**VIT_19s0014g02880, Cellulase domain-containing protein in Vitis vinifera [F6H255]**

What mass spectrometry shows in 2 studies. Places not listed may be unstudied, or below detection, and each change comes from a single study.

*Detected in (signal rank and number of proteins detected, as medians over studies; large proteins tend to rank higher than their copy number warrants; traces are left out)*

leaf petiole | no. 300 of 3900 (1 study)
leaf petiole (Vitis vinifera with Grapevine red blotch virus) | no. 360 of 4000 (1 study)

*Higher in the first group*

veraison vs pre-veraison, in berry mesocarp of Niagara Rosada grapevine: 3.4-fold (n=3)
post-veraison vs pre-veraison, in berry mesocarp of Niagara Rosada grapevine: 6.7-fold (n=3)
post-veraison vs veraison, in berry mesocarp of Niagara Rosada grapevine: 1.9-fold (n=3)